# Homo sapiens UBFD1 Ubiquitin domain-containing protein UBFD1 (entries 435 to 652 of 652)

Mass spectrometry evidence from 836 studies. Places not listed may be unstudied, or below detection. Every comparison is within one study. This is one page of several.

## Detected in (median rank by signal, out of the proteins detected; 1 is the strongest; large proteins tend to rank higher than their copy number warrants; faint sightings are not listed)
kidney tubulointerstitium; rank 3300 of 6800 (1 study)
KMS-34 cells; rank 2700 of 4700 (1 study)
ME-1 cells; rank 3000 of 5800 (1 study)
pluripotent stem cell-derived neurons; rank 2600 of 4100 (1 study)
cultured breast cell line; rank 3300 of 6900 (1 study)
granulosa cells; rank 2900 of 5200 (2 studies)
lung; rank 3400 of 7300 (4 studies, 2400 to 3900)
renal proximal tubular epithelial cells; rank 3500 of 7500 (1 study)
HFF-1 cells (Homo sapiens with Human betaherpesvirus 5); rank 2900 of 5100 (1 study)
OCI-AML2 cells; rank 2700 of 4400 (2 studies, 1300 to 4000)
renal proximal tubular epithelial cells (Homo sapiens with BK polyomavirus); rank 3500 of 7500 (1 study)
MOLM-13 cells; rank 3500 of 7600 (2 studies, 3200 to 3800)
right atrium; rank 2900 of 5200 (1 study)
A1847 cells; rank 2700 of 4400 (1 study)
CCRF-CEM cells; rank 2500 of 3600 (1 study)
cultured adipocytes; rank 3200 of 6000 (1 study)
HUVEC-CS cells; rank 3100 of 5900 (1 study)
oral squamous cell carcinoma; rank 2800 of 4600 (1 study)
microglia; rank 3500 of 7200 (1 study)
NB4 cells; rank 3200 of 6000 (1 study)
colorectal tumor; rank 3700 of 8000 (2 studies, 2900 to 4600)
KG-1 cells; rank 3300 of 6000 (1 study)
tonsil; rank 3000 of 5000 (1 study)
brainstem; rank 2700 of 4000 (1 study)
patient-derived glioblastoma cells; rank 2700 of 4100 (1 study)
SEM cells; rank 3800 of 8100 (1 study)
HPNE cells; rank 3000 of 4900 (1 study)
intestinal organoid monolayers (Homo sapiens with microbial community); rank 3400 of 6300 (1 study)
A431 cells; rank 3800 of 7900 (3 studies, 2100 to 4200)
RS4;11 cells; rank 3300 of 5800 (1 study)
bladder cancer cell lines; rank 3000 of 4900 (1 study)
stem cell-derived cardiomyocyte aggregates; rank 2700 of 4000 (1 study)
A549-hACE2 cells; rank 3500 of 6700 (1 study)
pancreatic islets; rank 3600 of 6900 (1 study)
A549-hACE2 cells (Homo sapiens with Severe acute respiratory syndrome coronavirus 2); rank 3500 of 6700 (1 study)
OCI-AML3 cells; rank 2900 of 4500 (2 studies, 1800 to 4000)
KG-1a cells; rank 3300 of 6000 (1 study)
lung microvascular endothelial cells; rank 2900 of 4600 (1 study)
MM6 cells; rank 3300 of 5900 (1 study)
jejunal enteroids; rank 3600 of 6700 (1 study)
iPSC-derived cardiac cells; rank 3600 of 6800 (1 study)
thyroid gland; rank 2800 of 4000 (1 study)
SCC13 cells; rank 2900 of 4400 (1 study)
hippocampus; rank 2800 of 4100 (1 study)
lung tumor; rank 3600 of 6600 (3 studies, 2900 to 3700)
MUTZ-3 cells; rank 2900 of 4200 (1 study)
dentate gyrus; rank 3100 of 4900 (1 study)
tumor pericytes; rank 3400 of 5600 (1 study)
anterior lens capsule; rank 3300 of 5500 (1 study)
HEL92.1.7 cells; rank 3400 of 5800 (1 study)
kidney; rank 3600 of 6400 (1 study)
HBEC3-KT cells; rank 3100 of 4600 (1 study)
skin tumor; rank 3700 of 6500 (1 study)
PL-21 cells; rank 3500 of 5700 (1 study)
Mast97 cells; rank 4300 of 8700 (1 study)
LNCaP AI cells; rank 3800 of 6700 (1 study)
EOL-1 cells; rank 3500 of 5900 (1 study)
CD4+CCR6+ T cells; rank 3300 of 5000 (1 study)
HT-1080 cells; rank 3300 of 5000 (5 studies, 820 to 3400)
MAST109 cells; rank 4300 of 8700 (1 study)
OCI-AML5 cells; rank 3600 of 5900 (1 study)
HPAF-II cells; rank 3300 of 4900 (1 study)
myotubes; rank 3300 of 4800 (1 study)
iPSC-derived myoblasts; rank 3600 of 5700 (1 study)
peripheral blood mononuclear cells; rank 3700 of 6100 (2 studies, 3100 to 4300)
DKFZ-BT40 cells; rank 3600 of 5600 (1 study)
hippocampal graft (Homo sapiens with Mus musculus); rank 4100 of 7600 (1 study)
sperm; rank 3900 of 6800 (2 studies, 2400 to 5400)
SIG-M5 cells; rank 3600 of 5800 (1 study)
PLB-985 cells; rank 3700 of 5900 (1 study)
proximal tubular epithelial cells; rank 3900 of 6400 (1 study)
SKM-1 cells; rank 3800 of 6000 (1 study)
A549 cells (Homo sapiens with Influenza B virus); rank 3600 of 5300 (1 study)
HCCLM3 cells; rank 3700 of 5800 (1 study)
ML-2 cells; rank 3700 of 5800 (1 study)
monocyte-derived macrophages; rank 3800 of 5900 (3 studies, 3500 to 4500)
naive T cells; rank 3700 of 5400 (1 study)
Mono-Mac-6 cells; rank 3900 of 6000 (1 study)
craniopharyngioma; rank 3600 of 5300 (1 study)
Ewing sarcoma xenograft tumors (Homo sapiens with Mus musculus); rank 3700 of 5600 (1 study)
breast; rank 4100 of 6600 (2 studies, 3300 to 4900)
KYSE-270 cells; rank 4600 of 8300 (1 study)
OE33 cells; rank 3800 of 5500 (1 study)
liver sinusoidal endothelial cells; rank 4200 of 6800 (1 study)
bone marrow plasma cells; rank 3900 of 5900 (1 study)
DKFZ-BT66 cells; rank 3900 of 5700 (1 study)
ovarian clear cell carcinoma cells; rank 4000 of 6100 (1 study)
colon organoids; rank 4500 of 7500 (1 study)
SU.86.86 cells; rank 4700 of 7900 (1 study)
peripheral blood leukemia cells; rank 4000 of 5800 (1 study)
KCNR cells; rank 5000 of 8700 (1 study)
iPSC-derived macrophages; rank 4500 of 7200 (2 studies, 3300 to 5800)
metastatic pancreatic ductal adenocarcinoma tumor; rank 4600 of 7000 (1 study)
SK-MEL-147 cells; rank 4900 of 8000 (1 study)
BLM cells; rank 4900 of 7700 (1 study)
COR-L24 cells; rank 5200 of 8500 (1 study)
MelJuSo cells; rank 4600 of 6700 (1 study)
OV81.2 cells; rank 4900 of 7200 (1 study)
LPS141 cells; rank 5500 of 8200 (1 study)
NCI-H1975 cells; rank 5500 of 7900 (1 study)

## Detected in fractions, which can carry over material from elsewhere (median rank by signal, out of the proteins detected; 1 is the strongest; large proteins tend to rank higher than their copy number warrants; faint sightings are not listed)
HEK293F cells, cytoplasm; rank 53 of 5700 (1 study)
HEK293F cells, nucleus; rank 360 of 5100 (1 study)
PC-3 cells, extracellular vesicles; rank 340 of 3600 (1 study)
OE21 cells, culture medium; rank 250 of 1200 (1 study)
IMR-90 cells, soluble fraction; rank 990 of 7100 (1 study)
fibroblasts, cytosol; rank 1200 of 6100 (1 study)
fibroblasts, cytosol (Homo sapiens with Murine respirovirus); rank 1200 of 5900 (1 study)
engineered vascular tissue, soluble extract; rank 1500 of 8100 (1 study)
LS1034 cells, culture medium; rank 1300 of 5700 (1 study)
engineered vascular tissue, ECM-enriched extract (guanidine); rank 1900 of 7800 (1 study)
naive pluripotent stem cells, chromatin; rank 1700 of 5600 (1 study)

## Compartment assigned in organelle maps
cytosol; NCI-H2009 cells, SGBS preadipocytes, iPSC-CMs, A549 cells

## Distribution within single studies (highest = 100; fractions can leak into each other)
haematopoietic and lymphoid cancer cell lines 100, stomach cancer cell lines 71, endometrium cancer cell lines 66, autonomic ganglia cancer cell lines 60, down to biliary tract cancer cell lines 23
MCF7 cells 100, LCC2 cells 96, HCC1937 cells 81, HCC1187 cells 66, down to HCC70 cells 48
HCC1419 cells 100, T47D cells 98, MCF7 cells 92, MDA-MB-157 cells 69, down to HCC1143 cells 53
HCC1937 cells 100, SUM185PE cells 80, MDA-MB-453 cells 78, BT-549 cells 67, down to MDA-MB-468 cells 49
SET-2 cells 100, SD-1 cells 79, ME-1 cells 73, UT-7 cells 73, down to MM1 cells 35
HPB-ALL cells 100, DND-41 cells 78, COG-LL-402h cells 78, Kasumi-2 cells 74, down to COG-LL-332h cells 48
TT cells 100, KYSE-270 cells 50, SU.86.86 cells 50, COR-L24 cells 47
2102Ep cells 100, embryonic stem cells 79
HepG2 cells 100, SNU-387 cells 41, PH5CH hepatocytes 36, HLF cells 35, down to HuH-1 cells 20
MCF7 cells 100, A431 cells 80, Jurkat cells 78, K562 cells 78, down to NCI-H1975 cells 37
SW1990 cells 100, PANC-1 cells 92, Panc 10.05 cells 71, MIA PaCa-2 cells 46, down to HPAC cells 22
HepG2 cells 100, SNU-387 cells 41, PH5CH cells 36, HLF cells 35, down to HuH-1 cells 20
KURAMOCHI cells 100, A2780 cells 64, SK-OV-3 cells 60, NIH:OVCAR-3 cells 59, down to OVSAHO cells 49
fractions of neural stem cells: cytosol 100, whole 91, nucleus 32
MOLM-16 cells 100, K562 cells 54, NOMO-1 cells 43

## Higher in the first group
22Rv1 prostate cancer cells vs benign RWPE-1 cells, both in MEM, in human 22Rv1 prostate cancer cells vs human RWPE-1 benign prostate epithelial cells: 2.3× (n=3)
gemcitabine (20 nM, 24 h) vs untreated, in human A375 melanoma cells: 1.6× (n=3)
triple-negative breast tumor vs matched adjacent non-tumor tissue, in surgically resected breast tissue from patients with triple-negative breast cancer: 1.6× (n=9)
SARS-CoV-2 infection (24 h) vs mock, in human Calu-3 cells: 1.7× (n=3)
hESC-macrophage engraftment vs no macrophages, day 3, in engineered cardiac microtissues from human embryonic stem cell-derived cardiomyocytes and fibroblasts: 1.6× (n=7)
colorectal cancer tumor vs adjacent normal tissue, in colon tissue from colorectal cancer patients: 1.5× (n=45)
colorectal cancer vs adenoma, in colorectal carcinoma tissue vs colorectal adenoma tissue: 3.2× (n=30)
covalent PIN1 inhibitor CL41 vs DMSO, in cultured human cells: 1.4× (n=2)
invasive carcinoma vs FOXJ1-negative epithelium, in laser-microdissected epithelial cells from human fallopian tube lesions and high-grade serous carcinoma: 1.6× (n=6)
auxin-induced UPF1 depletion (24 h) vs DMSO, in human HCT116 cells with auxin-inducible degron-tagged UPF1: 1.5× (n=4)
hypoxia (1% O2, 1 week) vs normoxia (21% O2), in human HEK293 wild-type cells: 1.5× (n=3)
HNF4A DNA-binding domain deletion vs wild type, at day 16, in immature hepatocytes (day 16 of differentiation) derived from human embryonic stem cells: 1.8× (n=4)
dengue virus 2 infection vs mock, in empty-vector control cells, in human Huh7.5 hepatoma cells transduced with lentivirus: 1.7× (n=5)
Inflachromene (5 days) vs untreated, in proliferative early-passage human IMR90 lung fibroblasts: 1.5× (n=3)
DMAG-17 (3 days) vs untreated, in proliferative early-passage human IMR90 lung fibroblasts: 1.5× (n=3)
serum starvation (0.01% FBS, 1 day) vs complete medium, in proliferative early-passage human IMR90 lung fibroblasts: 1.7× (n=3)
day 8 vs day 0 of neuronal differentiation, in H9 human embryonic stem cells differentiating into induced neurons by NGN2 induction: 1.4× (n=2)
day 10 vs day 0 of neuronal differentiation, in H9 human embryonic stem cells differentiating into induced neurons by NGN2 induction: 1.4× (n=2)
CTL019 CAR-T cells (3 days) vs no CAR-T cells, non-targeting control, in human JeKo-1 mantle cell lymphoma cells with CRISPR activation: 1.8× (n=3)
LNCaP prostate cancer cells vs benign RWPE-1 cells, both in MEM, in human LNCaP prostate cancer cells vs human RWPE-1 benign prostate epithelial cells: 3.2× (n=3)
lung tumor vs normal tumor-adjacent tissue, in lung tissue of non-small cell lung cancer patients: 1.5× (n=25)
TGF-β1 (10 days) vs untreated, in human MCF10A cells: 1.3× (n=2)
palbociclib (7 days) vs DMSO, in serum-free culture medium of human MDA-MB-231 breast cancer cells: 1.4× (n=3)
TA shRNA knockdown vs wild type (10 days), in human MKL-1 Merkel cell carcinoma cells: 1.5× (n=3)
IGF1 supplementation vs none, day 10 of differentiation, in primary human myotubes differentiated in culture from skeletal muscle myoblasts in serum-free medium: 1.5× (n=4)
5 uM brequinar (7 days) vs DMSO, in human PaTu-8902 pancreatic cancer cells: 1.6× (n=3)
PC3 prostate cancer cells vs benign RWPE-1 cells, both in MEM, in human PC3 prostate cancer cells vs human RWPE-1 benign prostate epithelial cells: 2.4× (n=3)
STAU1 knockdown vs control, in human RD embryonal rhabdomyosarcoma cells: 1.5× (n=3)
doxycycline-induced EWSR1-FLI1 knockdown vs untreated, in human RD-ES Ewing sarcoma cells with doxycycline-inducible EWSR1-FLI1 shRNA: 1.6× (n=3)
differentiated vs undifferentiated, wild type, in human SH-SY5Y neuroblastoma cells: 1.6× (n=3)
Semliki Forest virus infection vs mock, in human THP-1 cells: 1.7× (n=4)
H2O2 (5 min) vs untreated, in chromatin fraction of human U2OS cells: 3.9× (n=4)
H2O2 (60 min) vs untreated, in chromatin fraction of human U2OS cells: 2.4× (n=4)
TA shRNA knockdown vs wild type (10 days), in human WaGa Merkel cell carcinoma cells: 1.6× (n=3)
etoposide-resistant WERI-ETOR vs parental WERI-RB1, in human WERI-RB1 retinoblastoma cells: 1.9× (n=5)

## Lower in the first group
MRPS31 knockout vs wild type, in human HEK293 cells: 2.2× (n=4)
HA-tagged Orf9b expression vs mock, in TOM70 knockdown cells, in human HEK293 cells grown on galactose medium: quantified only in KD mock (n=4)
day 20 of HC3X differentiation vs day 0 undifferentiated, in human induced pluripotent stem cells undergoing hepatogenic differentiation: 1.7× (n=4)
HCMV infection (72 h) vs mock, in wild-type cells, in human HFF-1 foreskin fibroblasts: 2.1× (n=4)
HCMV infection (72 h) vs mock, in ZAP knockout cells, in human HFF-1 foreskin fibroblasts: 1.7× (n=4)
MG132 (from 2 h after infection) vs no MG132, in vaccinia virus infection at 12 h, in human HFFF-TERT fibroblasts: 1.3× (n=3)
narciclasine (24 h) vs DMSO, in human HMC3 microglial cells: 1.7× (n=3)
Torin2 (24 h) vs DMSO, in human HMC3 microglial cells: 1.5× (n=3)
PSTK knockout vs wild type, in human HT-1080 cells: 1.5× (n=5)
PSTK knockout vs wild type, both treated with BSO, in human HT-1080 cells: 1.7× (n=5)
lesional vs non-lesional skin of psoriasis patients, in laser-microdissected inner epidermis (excluding stratum corneum) of human skin biopsies: 1.6× (n=8)
JC polyomavirus infection (day 14) vs mock infection, in small extracellular vesicles from the supernatant of human iPSC-derived astrocytes: 1.7× (n=4)
day 60 vs day 5 of maturation, cTnC D65A mutant, in human iPSC-derived cardiomyocytes: 1.7× (n=3)
day 5 vs day 0 of doxycycline-induced NGN3 differentiation, in human NGN3-inducible iPSC-derived neurons (NGN3m line) differentiated in culture: 1.6× (n=3)
day 5 vs day 3 of doxycycline-induced NGN3 differentiation, in human NGN3-inducible iPSC-derived neurons (NGN3m line) differentiated in culture: 1.5× (n=3)
HSV-1 (MOI 1, 5 days) vs mock infection, in human iPSC-derived (KOLF2.1J) neurons differentiated for 21 days: 1.7× (n=3)
day 4 of differentiation vs day 0 iPSCs, in human Ff-I01 iPSCs differentiated into hepatocyte-like cells in 2D culture: 1.4× (n=2)
day 7 of differentiation vs day 0 iPSCs, in human Ff-I01 iPSCs differentiated into hepatocyte-like cells in 2D culture: 2.6× (n=3)
day 9 of differentiation vs day 0 iPSCs, in human Ff-I01 iPSCs differentiated into hepatocyte-like cells in 2D culture: 2.5× (n=3)
day 11 of differentiation vs day 0 iPSCs, in human Ff-I01 iPSCs differentiated into hepatocyte-like cells in 2D culture: 2.6× (n=3); this study has 3 more such comparisons
co-culture with neural progenitor cells vs spheroids alone, in human MCF-7 breast cancer cells FACS-sorted from 3D spheroids: 1.5× (n=4)
day 18 vs day 0 of neuronal induction, 3D culture, in human ReNcell neural stem cells differentiated into neurons: 1.5× (n=2)
retinoic acid in 10% FBS for 6 days vs undifferentiated, in human SH-SY5Y neuroblastoma cells: 1.9× (n=3)
retinoic acid then retinoic acid plus TPA in 10% FBS for 6 days vs undifferentiated, in human SH-SY5Y neuroblastoma cells: 1.8× (n=3)
retinoic acid in 3% FBS for 6 days vs undifferentiated, in human SH-SY5Y neuroblastoma cells: 1.6× (n=3)
day 60 vs day 40, in intact dorsal forebrain-enriched telencephalic organoids grown from human H9 embryonic stem cells: 1.4× (n=3)
PMA-differentiated M0 macrophages vs undifferentiated THP-1 monocytes, in PMA-differentiated human THP-1 macrophages vs human THP-1 cells: 1.6× (n=3)
CPSF6 knockdown vs non-silencing control, both at 37 °C, in human U-2 OS osteosarcoma cells: 1.8× (n=4)
CPSF6 knockdown vs non-silencing control, both at 32 °C, in human U-2 OS osteosarcoma cells: 1.6× (n=4)
CPSF6 knockdown vs non-silencing control, both at 39 °C, in human U-2 OS osteosarcoma cells: 2× (n=4)

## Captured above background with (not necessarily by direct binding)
p62 pull-down vs IgG control, untreated cells, in anti-p62 immunoprecipitates from human A549 cells vs IgG control immunoprecipitates from human A549 cells: 5.9× (n=4)
KRAS G12V PhastID pull-down vs no-bait control, in PhastID proximity-labeling streptavidin pull-downs from human A549 cells: 3.9× (n=3)
BioID2-CRBN pull-down vs control, in streptavidin pull-downs of biotinylated proteins from cultured human epithelial cells expressing BioID2 constructs: 3.4× (n=5)
RPN11-tag pull-down vs untagged wild-type control, both crosslinked, in streptavidin pull-downs from human HCT116 cells: 4.4× (n=2)
BioID2-RPA3 pull-down vs parental cells without bait, untreated, in streptavidin pull-downs of biotinylated proteins from human HEK293 Flp-In T-REx cells: quantified only in RPA3 untreated (n=3)
APEX2-HspB2 with equimolar HspB3 vs APEX2-NLS control, in streptavidin pull-downs of biotinylated proteins from human HEK293T cells: 2.8× (n=2)

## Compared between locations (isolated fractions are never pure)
embryonal carcinoma cells vs foreskin fibroblasts, in Homo sapiens: quantified only in EC cells (n=3)
primary adipocytes vs stromal vascular fraction, in Homo sapiens: 3.1× lower (n=7)
nucleus vs cytosol, resting cells, in Homo sapiens CD4+ T cells: 8.1× lower (n=3)
membrane/organelle fraction vs cytosol, resting cells, in Homo sapiens CD4+ T cells: 3.1× lower (n=3)
cortical plate vs ventricular zone, in microdissected layers of human developing neocortex: 5.5× higher (n=4, technical repeats)
cultured fibroblasts vs cultured keratinocytes, in Homo sapiens: 2.6× higher (n=5)
embryonic stem cells vs foreskin fibroblasts, in Homo sapiens: quantified only in hESCs (n=3)
nuclear fraction vs cytoplasmic fraction, in Homo sapiens HEK293F cells: 2.9× lower (n=4)
HepG2 cells vs PH5CH hepatocytes, in Homo sapiens: 2.7× higher (n=3)
HT-29 cells vs iPSCs, in Homo sapiens: 1.7× lower (n=3)
neurites vs somata, wild-type ZNF804A, in Homo sapiens iPSC-derived cortical neurons: 1.5× higher (n=5)
KURAMOCHI vs OVSAHO cells, in Homo sapiens: 2.1× higher (n=6)
KURAMOCHI vs NIHOVCAR3 cells, in Homo sapiens: 1.7× higher (n=6)
KURAMOCHI vs CAOV3 cells, in Homo sapiens: 2× higher (n=6)
nucleus vs whole cell input, in human neural stem cells: 2.3× lower (n=4)
nucleus vs cytosol, in human neural stem cells: 2.4× lower (n=4)
PC3 vs 22RV1 cells, both vehicle controls in full medium, in Homo sapiens: 2.5× lower (n=2)

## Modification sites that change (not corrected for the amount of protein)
S70 phosphorylation (O14562): 10% serum (10 min) vs untreated, in human ML-1 cells: 3.1× higher (n=4)
T215 phosphorylation (O14562): 10% serum (10 min) vs untreated, in human HepG2 cells: 3.5× higher (n=4)
Y222 phosphorylation (O14562): 10% serum (10 min) vs untreated, in human HepG2 cells: 3.4× higher (n=4)